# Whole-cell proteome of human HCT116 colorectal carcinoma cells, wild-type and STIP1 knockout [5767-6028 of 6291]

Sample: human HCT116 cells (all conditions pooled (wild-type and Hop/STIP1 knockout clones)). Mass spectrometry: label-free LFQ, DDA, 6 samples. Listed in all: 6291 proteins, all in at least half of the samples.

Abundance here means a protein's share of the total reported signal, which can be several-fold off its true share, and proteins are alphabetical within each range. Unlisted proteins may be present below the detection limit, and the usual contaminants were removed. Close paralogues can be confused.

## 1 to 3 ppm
symbol,accession,name
ABCA2,Q9BZC7,ATP-binding cassette sub-family A member 2
ABCC2,Q92887,ATP-binding cassette sub-family C member 2
ABCD1,P33897,ATP-binding cassette sub-family D member 1
ACOT8,O14734,Acyl-coenzyme A thioesterase 8
ACTR3B/ACTR3C,Q9P1U1,Actin-related protein 3B
ACYP2,P14621,Acylphosphatase-2
AFAP1,Q8N556,Actin filament-associated protein 1
AGAP3,Q96P47,"Arf-GAP with GTPase, ANK repeat and PH domain-containing protein 3"
ALMS1,Q8TCU4,Centrosome-associated protein ALMS1
ALS2,Q96Q42,Alsin
AMN1,Q8IY45,Protein AMN1 homolog
AMPD3,Q01432,AMP deaminase 3
AP1S2,P56377,AP-1 complex subunit sigma-2
ARG2,P78540,"Arginase-2, mitochondrial"
ARHGAP19,Q14CB8,Rho GTPase-activating protein 19
ARHGAP5,Q13017,Rho GTPase-activating protein 5
ASH1L,Q9NR48,Histone-lysine N-methyltransferase ASH1L
ATF6,P18850,Cyclic AMP-dependent transcription factor ATF-6 alpha
ATG13,O75143,Autophagy-related protein 13
ATM,Q13315,Serine-protein kinase ATM
B3GNT2,Q9NY97,"N-acetyllactosaminide beta-1,3-N-acetylglucosaminyltransferase 2"
B4GALT4,O60513,"Beta-1,4-galactosyltransferase 4"
BAK1,Q16611,Bcl-2 homologous antagonist/killer
BCL3,P20749,B-cell lymphoma 3 protein
BRWD1,Q9NSI6,Bromodomain and WD repeat-containing protein 1
C2orf69,Q8N8R5,Mitochondrial protein C2orf69
C3orf38,Q5JPI3,Uncharacterized protein C3orf38
CAPN5,O15484,Calpain-5
CBR3,O75828,Carbonyl reductase [NADPH] 3
CCDC174,Q6PII3,Coiled-coil domain-containing protein 174
CCDC71,Q8IV32,Coiled-coil domain-containing protein 71
CCNB2,O95067,G2/mitotic-specific cyclin-B2
CCND1,P24385,G1/S-specific cyclin-D1
CDK5RAP2,Q96SN8,CDK5 regulatory subunit-associated protein 2
CEMIP2,Q9UHN6,Cell surface hyaluronidase CEMIP2
CENPK,Q9BS16,Centromere protein K
CETN3,O15182,Centrin-3
CHAC2,Q8WUX2,Glutathione-specific gamma-glutamylcyclotransferase 2
CHST14,Q8NCH0,Carbohydrate sulfotransferase 14
CLCN7,P51798,H(+)/Cl(-) exchange transporter 7
CLIC3,O95833,Chloride intracellular channel protein 3
COMMD5,Q9GZQ3,COMM domain-containing protein 5
COQ5,Q5HYK3,"2-methoxy-6-polyprenyl-1,4-benzoquinol methylase, mitochondrial"
CTNNAL1,Q9UBT7,Alpha-catulin
CTSV,O60911,Cathepsin L2
CUEDC2,Q9H467,CUE domain-containing protein 2
CWC25,Q9NXE8,Pre-mRNA-splicing factor CWC25 homolog
CYP2S1,Q96SQ9,Cytochrome P450 2S1
DAB2,P98082,Disabled homolog 2
DAB2IP,Q5VWQ8,Disabled homolog 2-interacting protein
DCAF12,Q5T6F0,DDB1- and CUL4-associated factor 12
DENND11,A4D1U4,DENN domain-containing protein 11
DLG5,Q8TDM6,Disks large homolog 5
DNAAF2,Q9NVR5,Protein kintoun
DNAJB2,P25686,DnaJ homolog subfamily B member 2
DNMT3A,Q9Y6K1,DNA (cytosine-5)-methyltransferase 3A
DUSP4,Q13115,Dual specificity protein phosphatase 4
DVL3,Q92997,Segment polarity protein dishevelled homolog DVL-3
EEPD1,Q7L9B9,Endonuclease/exonuclease/phosphatase family domain-containing protein 1
EIF2AK3,Q9NZJ5,Eukaryotic translation initiation factor 2-alpha kinase 3
ELFN2,Q5R3F8,Protein phosphatase 1 regulatory subunit 29
ELK1,P19419,ETS domain-containing protein Elk-1
ELMO2,Q96JJ3,Engulfment and cell motility protein 2
ENTPD2,Q9Y5L3,Ectonucleoside triphosphate diphosphohydrolase 2
EPM2AIP1,Q7L775,EPM2A-interacting protein 1
ERCC6,Q03468,DNA excision repair protein ERCC-6
ESCO1,Q5FWF5,N-acetyltransferase ESCO1
ESRRA/ESRRB,P11474,Steroid hormone receptor ERR1
EVA1B,Q9NVM1,Protein eva-1 homolog B
FAAP100,Q0VG06,Fanconi anemia core complex-associated protein 100
FAM171A2,A8MVW0,Protein FAM171A2
FAM210A,Q96ND0,Protein FAM210A
FAM210B,Q96KR6,"Protein FAM210B, mitochondrial"
FAM241A,Q8N8J7,Uncharacterized protein FAM241A
FAM83B,Q5T0W9,Protein FAM83B
FBXO9,Q9UK97,F-box only protein 9
FGFRL1,Q8N441,Fibroblast growth factor receptor-like 1
FHIP1B,Q8N612,FHF complex subunit HOOK-interacting protein 1B
FIGNL1,Q6PIW4,Fidgetin-like protein 1
FIZ1,Q96SL8,Flt3-interacting zinc finger protein 1
FOLR1,P15328,Folate receptor alpha
FURIN,P09958,Furin
FZD2,Q14332,Frizzled-2
FZR1,Q9UM11,Fizzy-related protein homolog
GALNT10,Q86SR1,Polypeptide N-acetylgalactosaminyltransferase 10
GALNT14,Q96FL9,Polypeptide N-acetylgalactosaminyltransferase 14
GDAP2,Q9NXN4,Ganglioside-induced differentiation-associated protein 2
GGCX,P38435,Vitamin K-dependent gamma-carboxylase
GGPS1,O95749,Geranylgeranyl pyrophosphate synthase
GIGYF1,O75420,GRB10-interacting GYF protein 1
GJC1,P36383,Gap junction gamma-1 protein
GLT8D1,Q68CQ7,Glycosyltransferase 8 domain-containing protein 1
GPATCH2L,Q9NWQ4,G patch domain-containing protein 2-like
GRAMD1A,Q96CP6,Protein Aster-A
GTF3A,Q92664,Transcription factor IIIA
HLA-F,P30511,"HLA class I histocompatibility antigen, alpha chain F"
HMBOX1,Q6NT76,Homeobox-containing protein 1
ICAM5,Q9UMF0,Intercellular adhesion molecule 5
IFI35,P80217,Interferon-induced 35 kDa protein
IGSF8,Q969P0,Immunoglobulin superfamily member 8
IMPA2,O14732,Inositol monophosphatase 2
INO80C,Q6PI98,INO80 complex subunit C
INO80E,Q8NBZ0,INO80 complex subunit E
INPP4A,Q96PE3,Inositol polyphosphate-4-phosphatase type I A
IRAK4,Q9NWZ3,Interleukin-1 receptor-associated kinase 4
IRF5,Q13568,Interferon regulatory factor 5
JADE2,Q9NQC1,E3 ubiquitin-protein ligase Jade-2
KANK1,Q14678,KN motif and ankyrin repeat domain-containing protein 1
KATNA1,O75449,Katanin p60 ATPase-containing subunit A1
KDM4A,O75164,Lysine-specific demethylase 4A
KHNYN,O15037,Protein KHNYN
KIF14,Q15058,Kinesin-like protein KIF14
KLHL7,Q8IXQ5,Kelch-like protein 7
KLK6,Q92876,Kallikrein-6
LIMK2,B5MC51,Protein phosphatase 1 regulatory subunit 14
LMBRD1,Q9NUN5,Lysosomal cobalamin transport escort protein LMBD1
LPGAT1,Q92604,Acyl-CoA:lysophosphatidylglycerol acyltransferase 1
LPIN3,Q9BQK8,Phosphatidate phosphatase LPIN3
LRP8,Q14114,Low-density lipoprotein receptor-related protein 8
LTBP4,Q8N2S1,Latent-transforming growth factor beta-binding protein 4
LZTR1,Q8N653,Leucine-zipper-like transcriptional regulator 1
MADD,A0A0A0MRB5,MAP kinase-activating death domain protein
MAGEA3,P43357,Melanoma-associated antigen 3
MAGI3,Q5TCQ9,"Membrane-associated guanylate kinase, WW and PDZ domain-containing protein 3"
MAP1A,P78559,Microtubule-associated protein 1A
MCRIP2,Q9BUT9,MAPK regulated corepressor interacting protein 2
MDK,P21741,Midkine
MDM4,O15151,Protein Mdm4
MEX3C/MEX3B,Q5U5Q3,RNA-binding E3 ubiquitin-protein ligase MEX3C
MICAL2,O94851,[F-actin]-monooxygenase MICAL2
MINDY3,Q9H8M7,Ubiquitin carboxyl-terminal hydrolase MINDY-3
MKRN1,Q9UHC7,E3 ubiquitin-protein ligase makorin-1
MLLT1,Q03111,Protein ENL
MLLT10,P55197,Protein AF-10
MLYCD,O95822,"Malonyl-CoA decarboxylase, mitochondrial"
MOCS2,O96007,Molybdopterin synthase catalytic subunit
MRC2,Q9UBG0,C-type mannose receptor 2
MTFR1,Q15390,Mitochondrial fission regulator 1
MTMR3,Q13615,"Phosphatidylinositol-3,5-bisphosphate 3-phosphatase MTMR3"
MTRF1L,Q9UGC7,"Peptide chain release factor 1-like, mitochondrial"
MUTYH,Q9UIF7,Adenine DNA glycosylase
NAA80,Q93015,N-alpha-acetyltransferase 80
NADK,O95544,NAD kinase
NARF,Q9UHQ1,Nuclear prelamin A recognition factor
NFIA,Q12857,Nuclear factor 1 A-type
NGFR,P08138,Tumor necrosis factor receptor superfamily member 16
NHEJ1,Q9H9Q4,Non-homologous end-joining factor 1
NHS,Q6T4R5,Actin remodeling regulator NHS
NSMAF,Q92636,Protein FAN
NUDT16L1,Q9BRJ7,Tudor-interacting repair regulator protein
P3H4,Q92791,Endoplasmic reticulum protein SC65
PACC1,Q9H813,Proton-activated chloride channel
PARVB,Q9HBI1,Beta-parvin
PDSS1,Q5T2R2,All trans-polyprenyl-diphosphate synthase PDSS1
PEX6,Q13608,Peroxisomal ATPase PEX6
PGS1,Q32NB8,"CDP-diacylglycerol--glycerol-3-phosphate 3-phosphatidyltransferase, mitochondrial"
PHC1,P78364,Polyhomeotic-like protein 1
PI4KB,Q9UBF8,Phosphatidylinositol 4-kinase beta
PIPSL,A2A3N6,Putative PIP5K1A and PSMD4-like protein
PKNOX1,P55347,Homeobox protein PKNOX1
PLEKHM2,Q8IWE5,Pleckstrin homology domain-containing family M member 2
POC1A,Q8NBT0,POC1 centriolar protein homolog A
POLD4,Q9HCU8,DNA polymerase delta subunit 4
PPP2R5A,Q15172,Serine/threonine-protein phosphatase 2A 56 kDa regulatory subunit alpha isoform
PRAME,P78395,Melanoma antigen preferentially expressed in tumors
PRKAB2,O43741,5'-AMP-activated protein kinase subunit beta-2
PRR12,Q9ULL5,Proline-rich protein 12
PRR36,Q9H6K5,Proline-rich protein 36
PWWP2A,Q96N64,PWWP domain-containing protein 2A
PXMP2,Q9NR77,Peroxisomal membrane protein 2
R3HDM1,Q15032,R3H domain-containing protein 1
RAB3D,O95716,Ras-related protein Rab-3D
RAP2A,P10114,Ras-related protein Rap-2a
RAPGEF1,Q13905,Rap guanine nucleotide exchange factor 1
RCE1,Q9Y256,CAAX prenyl protease 2
RERE,Q9P2R6,Arginine-glutamic acid dipeptide repeats protein
RFT1,Q96AA3,Man(5)GlcNAc(2)-PP-dolichol translocation protein RFT1
RFXAP,O00287,Regulatory factor X-associated protein
RIGI,O95786,Antiviral innate immune response receptor RIG-I
RNF149,Q8NC42,E3 ubiquitin-protein ligase RNF149
RNF169,Q8NCN4,E3 ubiquitin-protein ligase RNF169
RNF220,Q5TDE8,Ring finger protein 220
RNFT1,Q5M7Z0,E3 ubiquitin-protein ligase RNFT1
RRN3,Q9NYV6,RNA polymerase I-specific transcription initiation factor RRN3
SBF2,Q86WG5,Myotubularin-related protein 13
SCYL3,Q8IZE3,Protein-associating with the carboxyl-terminal domain of ezrin
SECISBP2L,Q93073,Selenocysteine insertion sequence-binding protein 2-like
SEPTIN5,Q99719,Septin-5
SETD5,Q9C0A6,Histone-lysine N-methyltransferase SETD5
SFMBT1,Q9UHJ3,Scm-like with four MBT domains protein 1
SH3RF1,Q7Z6J0,E3 ubiquitin-protein ligase SH3RF1
SIKE1,Q9BRV8,Suppressor of IKBKE 1
SLC12A4,Q9UP95,Solute carrier family 12 member 4
SLC25A16,P16260,Solute carrier family 25 member 16
SLC25A32,Q9H2D1,Solute carrier family 25 member 32
SLC27A3,Q5K4L6,Long-chain fatty acid transport protein 3
SLC30A9,Q6PML9,"Proton-coupled zinc antiporter SLC30A9, mitochondrial"
SLC35B1,P78383,Solute carrier family 35 member B1
SLC35F6,Q8N357,Solute carrier family 35 member F6
SLC6A8,P48029,Sodium- and chloride-dependent creatine transporter 1
SMG5,Q9UPR3,Nonsense-mediated mRNA decay factor SMG5
SNTB1,Q13884,Beta-1-syntrophin
SP4,Q02446,Transcription factor Sp4
SPRED1,Q7Z699,"Sprouty-related, EVH1 domain-containing protein 1"
STK25,O00506,Serine/threonine-protein kinase 25
STRADA,Q7RTN6,STE20-related kinase adapter protein alpha
STXBP6,Q8NFX7,Syntaxin-binding protein 6
TAF3,Q5VWG9,Transcription initiation factor TFIID subunit 3
TAF6L,Q9Y6J9,TAF6-like RNA polymerase II p300/CBP-associated factor-associated factor 65 kDa subunit 6L
TATDN3,Q17R31,Deoxyribonuclease TATDN3
TBC1D22A,Q8WUA7,TBC1 domain family member 22A
TBCK,Q8TEA7,TBC domain-containing protein kinase-like protein
TCEAL4,Q96EI5,Transcription elongation factor A protein-like 4
TENT2,Q6PIY7,Poly(A) RNA polymerase GLD2
TGS1,Q96RS0,Trimethylguanosine synthase
THEMIS2,Q5TEJ8,Protein THEMIS2
TLE4,Q04727,Transducin-like enhancer protein 4
TMCO4,Q5TGY1,Transmembrane and coiled-coil domain-containing protein 4
TMEM237,Q96Q45,Transmembrane protein 237
TOR2A,Q5JU69,Torsin-2A
TOR4A,Q9NXH8,Torsin-4A
TRAF4,Q9BUZ4,TNF receptor-associated factor 4
TRMT13,Q9NUP7,tRNA:m(4)X modification enzyme TRM13 homolog
TRPM4,Q8TD43,Transient receptor potential cation channel subfamily M member 4
TSC1,Q92574,Hamartin
TSKU,Q8WUA8,Tsukushi
TUBE1,Q9UJT0,Tubulin epsilon chain
TYW1/TYW1B,Q9NV66,S-adenosyl-L-methionine-dependent tRNA 4-demethylwyosine synthase TYW1
UBR3,Q6ZT12,E3 ubiquitin-protein ligase UBR3
ULK3,Q6PHR2,Serine/threonine-protein kinase ULK3
UNC13B,O14795,Protein unc-13 homolog B
UNKL,Q9H9P5,Putative E3 ubiquitin-protein ligase UNKL
URGCP,Q8TCY9,Up-regulator of cell proliferation
VGLL4,Q14135,Transcription cofactor vestigial-like protein 4
VSIR,Q9H7M9,V-type immunoglobulin domain-containing suppressor of T-cell activation
VWA5A,O00534,von Willebrand factor A domain-containing protein 5A
WASHC2C,Q9Y4E1,WASH complex subunit 2C
WDR47,O94967,WD repeat-containing protein 47
WDR83,Q9BRX9,WD repeat domain-containing protein 83
XXYLT1,Q8NBI6,Xyloside xylosyltransferase 1
ZBTB2,Q8N680,Zinc finger and BTB domain-containing protein 2
ZCCHC2,Q9C0B9,Zinc finger CCHC domain-containing protein 2
ZDHHC17,Q8IUH5,Palmitoyltransferase ZDHHC17
ZFP90,Q8TF47,Zinc finger protein 90 homolog
ZFYVE1,Q9HBF4,Zinc finger FYVE domain-containing protein 1
ZFYVE27,Q5T4F4,Protrudin
ZFYVE9,O95405,Zinc finger FYVE domain-containing protein 9
ZNF205,O95201,Transcriptional repressor RHIT
ZNF277,Q9NRM2,Zinc finger protein 277
ZNF319,Q9P2F9,Zinc finger protein 319
ZNF324/ZNF324B,O75467,Zinc finger protein 324A
ZNF462,Q96JM2,Zinc finger protein 462
ZNF507,Q8TCN5,Zinc finger protein 507
ZNF516,Q92618,Zinc finger protein 516
ZNF618,Q5T7W0,Zinc finger protein 618
ZNF664,Q8N3J9,Zinc finger protein 664
ZNF691,Q5VV52,Zinc finger protein 691
ZNF7,P17097,Zinc finger protein 7
ZNF768,Q9H5H4,Zinc finger protein 768
ZNF865,P0CJ78,Zinc finger protein 865
ZNRF1,Q8ND25,E3 ubiquitin-protein ligase ZNRF1
ZZEF1,O43149,Zinc finger ZZ-type and EF-hand domain-containing protein 1